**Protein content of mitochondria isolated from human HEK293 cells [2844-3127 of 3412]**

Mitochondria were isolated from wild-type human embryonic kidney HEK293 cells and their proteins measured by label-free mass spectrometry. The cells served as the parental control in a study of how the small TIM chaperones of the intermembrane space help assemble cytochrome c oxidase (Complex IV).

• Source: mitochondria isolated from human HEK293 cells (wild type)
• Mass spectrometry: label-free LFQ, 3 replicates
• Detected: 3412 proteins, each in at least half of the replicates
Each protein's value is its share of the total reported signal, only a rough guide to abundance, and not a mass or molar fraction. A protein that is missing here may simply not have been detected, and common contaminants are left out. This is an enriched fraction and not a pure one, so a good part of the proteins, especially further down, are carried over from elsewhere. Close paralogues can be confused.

2844. ITCH	9.6 ppm, usual location: cell membrane and cytoplasm
2845. MPI	9.6 ppm, usual location: cytoplasm
2846. SF3B1	9.6 ppm, usual location: nucleus
2847. RBM3	9.6 ppm, detected in 2 of 3, usual location: nucleus and cytoplasm
2848. JAG2	9.6 ppm, usual location: membrane
2849. RNF170	9.6 ppm, detected in 2 of 3, usual location: endoplasmic reticulum
2850. USP5	9.5 ppm, usual location: cytoplasm and stress granule
2851. KPNA1	9.5 ppm, usual location: cytoplasm and nucleus
2852. CDK4	9.5 ppm, usual location: cytoplasm and nucleus
2853. PLS1	9.5 ppm, usual location: cytoplasm and cell projection
2854. CNTROB	9.5 ppm, usual location: cytoplasm and cytoskeleton
2855. MTFMT	9.5 ppm, usual location: mitochondrion
2856. AFG1L	9.5 ppm, usual location: mitochondrion
2857. PRRC2A	9.5 ppm, usual location: cytoplasm and nucleus
2858. TRIT1	9.4 ppm, usual location: mitochondrion and cytoplasm
2859. NCAPH	9.4 ppm, usual location: nucleus and cytoplasm
2860. ST7	9.4 ppm, usual location: membrane
2861. DCTN6	9.4 ppm, usual location: cytoplasm and cytoskeleton
2862. AMOTL1	9.4 ppm, usual location: cell junction and tight junction
2863. MICB	9.4 ppm, detected in 2 of 3, usual location: cell membrane
2864. AHSA1	9.4 ppm, usual location: cytoplasm and cytosol
2865. TMEM120A	9.4 ppm, usual location: cell membrane and nucleus
2866. GRK2/GRK3	9.3 ppm, usual location: cytoplasm and cell membrane
2867. RNF13	9.3 ppm, usual location: endoplasmic reticulum and late endosome membrane
2868. RBFA	9.3 ppm, usual location: mitochondrion
2869. DVL3	9.3 ppm, usual location: cytoplasm
2870. ZDHHC13	9.3 ppm, usual location: Golgi and cytoplasmic vesicle membrane
2871. EIF4G3	9.3 ppm
2872. GET3	9.3 ppm, usual location: cytoplasm and endoplasmic reticulum
2873. GRIPAP1	9.3 ppm, usual location: early endosome membrane and recycling endosome membrane
2874. NASP	9.2 ppm, usual location: cytoplasm and nucleus
2875. PSMB3	9.2 ppm, usual location: cytoplasm and nucleus
2876. RRP12	9.2 ppm, usual location: nucleus and nucleolus
2877. PGM1	9.2 ppm, usual location: cytoplasm
2878. ATP13A2	9.2 ppm, usual location: lysosome and late endosome membrane
2879. AGPAT1	9.1 ppm, usual location: endoplasmic reticulum
2880. TMEM245	9.1 ppm, usual location: membrane
2881. SLC12A4	9.1 ppm, usual location: cell membrane
2882. BAG3	9.1 ppm, usual location: nucleus and cytoplasm
2883. COPS4	9.1 ppm, detected in 2 of 3, usual location: cytoplasm and nucleus
2884. PEX1	9 ppm, usual location: cytoplasm and cytosol
2885. PFKM	9 ppm, detected in 2 of 3, usual location: cytoplasm
2886. VPS4A	9 ppm, usual location: late endosome membrane and midbody
2887. OSBPL10	9 ppm, usual location: cytoplasm and cytoskeleton
2888. QDPR	9 ppm, detected in 2 of 3
2889. PSMB4	9 ppm, detected in 2 of 3, usual location: cytoplasm and nucleus
2890. EMC9	8.9 ppm, usual location: endoplasmic reticulum
2891. EDEM3	8.9 ppm, usual location: endoplasmic reticulum
2892. SEC61G	8.9 ppm, detected in 2 of 3, usual location: endoplasmic reticulum
2893. PLD6	8.9 ppm, usual location: mitochondrion and Golgi
2894. SELENOS	8.9 ppm, usual location: endoplasmic reticulum and cytoplasm
2895. MYCBP	8.9 ppm, detected in 2 of 3, usual location: cytoplasm and nucleus
2896. RO60	8.9 ppm, usual location: cytoplasm
2897. SLC9A6	8.9 ppm, usual location: endosome membrane and recycling endosome membrane
2898. FGFR1OP2	8.8 ppm, usual location: cytoplasm
2899. CTBS	8.8 ppm, usual location: lysosome
2900. STXBP4	8.8 ppm, usual location: cytoplasm
2901. UBE2T	8.8 ppm, usual location: nucleus
2902. TMOD2	8.7 ppm, usual location: cytoplasm and cytoskeleton
2903. BLVRA	8.7 ppm, detected in 2 of 3, usual location: cytoplasm and cytosol
2904. CEP192	8.7 ppm, detected in 2 of 3, usual location: cytoplasm and cytoskeleton
2905. TSN	8.7 ppm, usual location: cytoplasm and nucleus
2906. MOB4	8.7 ppm, detected in 2 of 3, usual location: cytoplasm and perinuclear region
2907. PUF60	8.7 ppm, usual location: nucleus
2908. PCBD2	8.7 ppm, detected in 2 of 3
2909. NAP1L4	8.7 ppm, usual location: nucleus and cytoplasm
2910. ERAP2	8.6 ppm, usual location: endoplasmic reticulum
2911. SLC30A5	8.6 ppm, usual location: Golgi and cytoplasmic vesicle
2912. TMBIM6	8.6 ppm, usual location: endoplasmic reticulum
2913. PECR	8.6 ppm, detected in 2 of 3, usual location: peroxisome
2914. CD109	8.6 ppm, usual location: cell membrane
2915. STX3	8.6 ppm, usual location: apical cell membrane and nucleus
2916. EPHA4	8.6 ppm, usual location: cell membrane and cell projection
2917. PEX16	8.6 ppm, detected in 2 of 3, usual location: peroxisome
2918. BZW2	8.6 ppm, usual location: cytoplasm
2919. WDR82	8.5 ppm, usual location: nucleus and chromosome
2920. SHTN1	8.5 ppm, usual location: perikaryon and cell projection
2921. HEBP2	8.5 ppm, usual location: cytoplasm and mitochondrion
2922. PAIP1	8.5 ppm, usual location: cytoplasm
2923. RALY	8.5 ppm, usual location: nucleus
2924. VASP	8.5 ppm, usual location: cytoplasm and cytoskeleton
2925. PEX5	8.5 ppm, usual location: cytoplasm and cytosol
2926. FAM171A1	8.4 ppm, usual location: cell membrane
2927. PDE8A	8.4 ppm
2928. PAFAH1B3	8.4 ppm, detected in 2 of 3, usual location: cytoplasm
2929. ACAD10	8.4 ppm
2930. EIPR1	8.3 ppm, usual location: Golgi
2931. SH3GL1	8.3 ppm, usual location: cytoplasm and early endosome membrane
2932. UPF3B	8.3 ppm, usual location: nucleus and cytoplasm
2933. RAB3GAP2	8.3 ppm, usual location: cytoplasm and endoplasmic reticulum
2934. TRA2B	8.3 ppm, usual location: nucleus
2935. GSK3B	8.2 ppm, usual location: cytoplasm and nucleus
2936. HP1BP3	8.2 ppm, usual location: nucleus and chromosome
2937. CSNK2A2	8.2 ppm, usual location: nucleus and cytoplasm
2938. CBS	8.2 ppm, usual location: cytoplasm and nucleus
2939. IGFBP2	8.2 ppm, usual location: secreted
2940. CAPN2	8.2 ppm, usual location: cytoplasm and cell membrane
2941. TPR	8.2 ppm, usual location: nucleus and nuclear pore complex
2942. SPPL2A	8.1 ppm, detected in 2 of 3, usual location: late endosome membrane and lysosome
2943. ATL3	8.1 ppm, usual location: endoplasmic reticulum
2944. C1orf53	8.1 ppm
2945. MRI1	8.1 ppm, usual location: nucleus and cytoplasm
2946. CENPV	8.1 ppm, usual location: chromosome and centromere
2947. PCNP	8.1 ppm, usual location: nucleus
2948. TBC1D20	8.1 ppm, usual location: membrane
2949. SPECC1L	8.1 ppm, usual location: cytoplasm and cytoskeleton
2950. CDC42EP1	8 ppm, usual location: endomembrane system and cytoplasm
2951. HNRNPUL2	8 ppm, usual location: nucleus
2952. SLC12A9	7.9 ppm, usual location: cell membrane and lysosome
2953. BLTP2	7.9 ppm, usual location: cell membrane and endoplasmic reticulum
2954. DIPK2A	7.9 ppm, usual location: cytoplasmic vesicle and copi-coated vesicle
2955. TMEM94	7.9 ppm, usual location: endoplasmic reticulum
2956. PLA2G15	7.9 ppm, usual location: lysosome and secreted
2957. PSMA6	7.9 ppm, usual location: cytoplasm and nucleus
2958. FZD2/FZD7	7.8 ppm, usual location: membrane and cell membrane
2959. PEF1	7.8 ppm, usual location: cytoplasm and endoplasmic reticulum
2960. DCTPP1	7.8 ppm, usual location: mitochondrion and nucleus
2961. ALG13	7.8 ppm, usual location: endoplasmic reticulum
2962. SIRPA/SIRPB1	7.8 ppm, usual location: membrane
2963. MYCBP2	7.8 ppm, usual location: nucleus and cell projection
2964. MIGA1	7.8 ppm, detected in 2 of 3, usual location: mitochondrion
2965. ANXA7	7.7 ppm
2966. STING1	7.7 ppm, usual location: endoplasmic reticulum and cytoplasm
2967. PPP2R5E/PPP2R5B	7.7 ppm, usual location: cytoplasm
2968. TEX2	7.7 ppm, usual location: endoplasmic reticulum and nucleus
2969. MCM5	7.7 ppm, usual location: nucleus and chromosome
2970. PSMC4	7.7 ppm, usual location: cytoplasm and nucleus
2971. VTA1	7.6 ppm, usual location: cytoplasm and endosome membrane
2972. PIP4K2C	7.6 ppm, usual location: endoplasmic reticulum and cytoplasm
2973. PUM1	7.6 ppm, usual location: cytoplasm and p-body
2974. DGAT1	7.6 ppm, usual location: endoplasmic reticulum
2975. DHRS1	7.5 ppm, usual location: endoplasmic reticulum
2976. TSPAN13	7.5 ppm, usual location: membrane
2977. CDC123	7.5 ppm, usual location: cytoplasm
2978. KCTD5	7.5 ppm, usual location: cytoplasm and cytosol
2979. ZNF207	7.5 ppm, detected in 2 of 3, usual location: nucleus and chromosome
2980. CLSTN1	7.5 ppm, usual location: postsynaptic cell membrane and endoplasmic reticulum
2981. DHX36	7.5 ppm, usual location: nucleus and cytoplasm
2982. DYNLL2	7.5 ppm, usual location: cytoplasm and cytoskeleton
2983. DNAAF5	7.5 ppm, usual location: cytoplasm and dynein axonemal particle
2984. MELTF	7.5 ppm, usual location: cell membrane
2985. UCHL5	7.5 ppm, usual location: cytoplasm and nucleus
2986. ADIPOR1	7.4 ppm, detected in 2 of 3, usual location: cell membrane
2987. FAF1	7.4 ppm, usual location: nucleus
2988. VPS51	7.4 ppm, usual location: Golgi and recycling endosome
2989. RPA1	7.4 ppm, usual location: nucleus and pml body
2990. CHSY1/CHSY3	7.4 ppm, usual location: Golgi and secreted
2991. TMEM201	7.4 ppm, usual location: nucleus and cytoplasm
2992. GEMIN6	7.4 ppm, usual location: nucleus and nucleoplasm
2993. SPAG9	7.4 ppm, usual location: cytoplasm and perinuclear region
2994. MFAP3	7.4 ppm, usual location: cell membrane
2995. GALNT14	7.4 ppm, usual location: Golgi
2996. CEP43	7.3 ppm, usual location: cytoplasm and cytoskeleton
2997. LEPR	7.3 ppm, detected in 2 of 3, usual location: cell membrane and basolateral cell membrane
2998. FTSJ1	7.3 ppm, usual location: cytoplasm and nucleus
2999. BPNT1	7.3 ppm
3000. HPCAL1	7.3 ppm, usual location: membrane
3001. PGLS	7.3 ppm, usual location: cytoplasm
3002. CUL7	7.3 ppm, usual location: cytoplasm and cytoskeleton
3003. SEC11C	7.2 ppm, detected in 2 of 3, usual location: endoplasmic reticulum
3004. WDR11	7.2 ppm, usual location: cytoplasm and cytoskeleton
3005. BAZ1B	7.2 ppm, usual location: nucleus
3006. LDAH	7.2 ppm, detected in 2 of 3, usual location: lipid droplet and endoplasmic reticulum
3007. TMEM63A	7.2 ppm, usual location: lysosome and early endosome membrane
3008. COPS5	7.1 ppm, detected in 2 of 3, usual location: cytoplasm and cytosol
3009. PYM1	7.1 ppm, detected in 2 of 3, usual location: cytoplasm and nucleus
3010. ADCY6	7.1 ppm, usual location: cell membrane and cell projection
3011. CAST	7.1 ppm, detected in 2 of 3
3012. ADGRL3	7 ppm, usual location: cell membrane and postsynaptic cell membrane
3013. STAT1	7 ppm, usual location: cytoplasm and nucleus
3014. ZDHHC5	7 ppm, usual location: cell membrane and synapse
3015. GAPVD1	7 ppm, usual location: membrane and endosome
3016. VPS16	7 ppm, usual location: late endosome membrane and lysosome
3017. SDK1	6.9 ppm, usual location: cell membrane and synapse
3018. KIF21A	6.9 ppm, usual location: cytoplasm and cytoskeleton
3019. CHCHD5	6.9 ppm, usual location: mitochondrion
3020. DTNB	6.9 ppm, detected in 2 of 3, usual location: cytoplasm and postsynaptic density
3021. SNRPD3	6.9 ppm, usual location: cytoplasm and cytosol
3022. GEMIN8	6.9 ppm, usual location: nucleus and gem
3023. DECR1	6.9 ppm, usual location: mitochondrion
3024. PM20D2	6.8 ppm
3025. CDK2	6.8 ppm, usual location: cytoplasm and cytoskeleton
3026. SULT1A1/SULT1A4/SULT1A3	6.8 ppm, detected in 2 of 3, usual location: cytoplasm
3027. WDFY1	6.8 ppm, usual location: early endosome
3028. GAS1	6.8 ppm, usual location: cell membrane
3029. PLXNA2	6.8 ppm, usual location: cell membrane
3030. GRWD1	6.8 ppm, detected in 2 of 3, usual location: nucleus and nucleolus
3031. DAAM1	6.8 ppm, usual location: cytoplasm and cytoskeleton
3032. TMEM132E	6.7 ppm, usual location: membrane
3033. EIF3M	6.7 ppm, usual location: cytoplasm
3034. HBS1L	6.7 ppm, usual location: cytoplasm
3035. LRP8	6.7 ppm, usual location: cell membrane and secreted
3036. TTK	6.7 ppm
3037. CCZ1/CCZ1B	6.7 ppm, usual location: lysosome
3038. NAA25	6.7 ppm, usual location: cytoplasm
3039. OGT	6.7 ppm, usual location: nucleus and cytoplasm
3040. WBP2	6.7 ppm, usual location: cytoplasm and nucleus
3041. STRN3	6.7 ppm, usual location: cytoplasm and membrane
3042. HGFAC	6.6 ppm, usual location: secreted
3043. SDE2	6.6 ppm, usual location: nucleus and cytoplasm
3044. PSME1	6.6 ppm
3045. ACOT7	6.6 ppm, detected in 2 of 3, usual location: cytoplasm and cytosol
3046. DCP1A	6.6 ppm, usual location: cytoplasm and p-body
3047. GTPBP4	6.6 ppm, usual location: nucleus and nucleolus
3048. GYS1	6.6 ppm
3049. SQSTM1	6.6 ppm, usual location: cytoplasmic vesicle and autophagosome
3050. IL10RB	6.5 ppm, detected in 2 of 3, usual location: membrane
3051. GAB1	6.5 ppm
3052. PDSS1	6.5 ppm, usual location: mitochondrion
3053. RAVER1	6.5 ppm, usual location: nucleus and cytoplasm
3054. CHLSN	6.4 ppm, usual location: secreted
3055. PTPRJ	6.4 ppm, usual location: cell membrane and cell projection
3056. GNAZ	6.4 ppm, usual location: membrane
3057. RAB33B/RAB33A	6.4 ppm, usual location: Golgi and preautophagosomal structure membrane
3058. PDE4D	6.4 ppm, usual location: apical cell membrane and cytoplasm
3059. MGMT	6.4 ppm, detected in 2 of 3, usual location: nucleus
3060. C6orf47	6.4 ppm, detected in 2 of 3
3061. MFSD8	6.4 ppm, usual location: endosome membrane and lysosome
3062. NOC3L	6.4 ppm, detected in 2 of 3, usual location: nucleus and nucleolus
3063. MBTPS2	6.3 ppm, detected in 2 of 3, usual location: membrane and cytoplasm
3064. ITFG1	6.3 ppm, usual location: secreted and membrane
3065. ALKBH1	6.3 ppm, usual location: nucleus and mitochondrion
3066. ARMC6	6.3 ppm
3067. SNX19	6.3 ppm, usual location: early endosome membrane and cytoplasmic vesicle membrane
3068. DDAH2	6.3 ppm, usual location: cytoplasm and mitochondrion
3069. JCAD	6.3 ppm, usual location: cell junction and adherens junction
3070. CDC5L	6.3 ppm, usual location: nucleus and cytoplasm
3071. CLDND1	6.3 ppm, detected in 2 of 3, usual location: cell junction and tight junction
3072. TSPAN15	6.3 ppm, detected in 2 of 3, usual location: cell membrane and late endosome membrane
3073. STIM2	6.3 ppm, usual location: endoplasmic reticulum
3074. ZNF326	6.2 ppm, usual location: nucleus
3075. DNAJC13	6.2 ppm, usual location: early endosome and early endosome membrane
3076. PRPSAP2	6.2 ppm, detected in 2 of 3
3077. SQLE	6.1 ppm, detected in 2 of 3, usual location: microsome membrane and endoplasmic reticulum
3078. CISD3	6.1 ppm, detected in 2 of 3, usual location: mitochondrion
3079. CGREF1	6.1 ppm, detected in 2 of 3, usual location: secreted
3080. DIS3	6.1 ppm, usual location: cytoplasm and nucleus
3081. TRIM13	6.1 ppm, usual location: endoplasmic reticulum
3082. PSMB7	6.1 ppm, detected in 2 of 3, usual location: cytoplasm and nucleus
3083. IQGAP3	6.1 ppm
3084. TAPT1	6.1 ppm, usual location: cytoplasm and cytoskeleton
3085. LIN28B	6.1 ppm, usual location: nucleus and nucleolus
3086. YIF1B	6.1 ppm, detected in 2 of 3, usual location: endoplasmic reticulum and Golgi
3087. MAP1S	6 ppm, usual location: nucleus and cytoplasm
3088. CEP250	6 ppm, detected in 2 of 3, usual location: cytoplasm and perinuclear region
3089. NUCKS1	6 ppm, usual location: nucleus and chromosome
3090. CBFB	6 ppm, usual location: nucleus
3091. NOS1AP	6 ppm, detected in 2 of 3, usual location: cell projection and filopodium
3092. CAPNS1	6 ppm, detected in 2 of 3, usual location: cytoplasm and cell membrane
3093. GAN	6 ppm, usual location: cytoplasm and cytoskeleton
3094. HMOX1	6 ppm, detected in 2 of 3, usual location: endoplasmic reticulum
3095. DOCK9	5.9 ppm, detected in 2 of 3, usual location: endomembrane system
3096. GEMIN4	5.9 ppm, detected in 2 of 3, usual location: cytoplasm and nucleus
3097. MFSD6	5.9 ppm, usual location: membrane
3098. GUSB	5.9 ppm, detected in 2 of 3, usual location: lysosome
3099. FMN2	5.9 ppm, detected in 2 of 3, usual location: cytoplasm and cytoskeleton
3100. STC2	5.9 ppm, usual location: secreted
3101. PSMF1	5.9 ppm, usual location: cytoplasm and endoplasmic reticulum
3102. NAT14	5.8 ppm, usual location: membrane
3103. SEPTIN6	5.8 ppm, usual location: cytoplasm and cytoskeleton
3104. CLASP2	5.8 ppm, usual location: cytoplasm and cytoskeleton
3105. ZSWIM8	5.8 ppm, usual location: cytoplasm and cytosol
3106. DERL2	5.8 ppm, usual location: endoplasmic reticulum
3107. ETFRF1	5.8 ppm, usual location: mitochondrion
3108. PLCL2	5.8 ppm, usual location: cytoplasm
3109. FGFR1/FGFR3	5.8 ppm, usual location: cell membrane and nucleus
3110. FAM98A	5.8 ppm
3111. LTV1	5.7 ppm, detected in 2 of 3, usual location: cytoplasm
3112. NIBAN1	5.7 ppm, detected in 2 of 3, usual location: cytoplasm and membrane
3113. RPAP3	5.7 ppm, detected in 2 of 3
3114. SMS	5.7 ppm, detected in 2 of 3
3115. GALNT6	5.7 ppm, usual location: Golgi
3116. PRC1	5.7 ppm, usual location: nucleus and cytoplasm
3117. SMU1	5.7 ppm, usual location: cytoplasm and nucleus
3118. TOMM40L	5.6 ppm, usual location: mitochondrion
3119. ARSK	5.6 ppm, usual location: secreted and lysosome
3120. PRPS2	5.6 ppm
3121. SDC4	5.6 ppm, usual location: membrane and secreted
3122. TCEA1	5.6 ppm, detected in 2 of 3, usual location: nucleus
3123. COPZ1	5.6 ppm, usual location: cytoplasm and Golgi
3124. CEP350	5.6 ppm, usual location: cytoplasm and cytoskeleton
3125. PYGL/PYGM	5.6 ppm, usual location: cytoplasm and cytosol
3126. USP39	5.6 ppm, usual location: nucleus
3127. CARS1	5.6 ppm, usual location: cytoplasm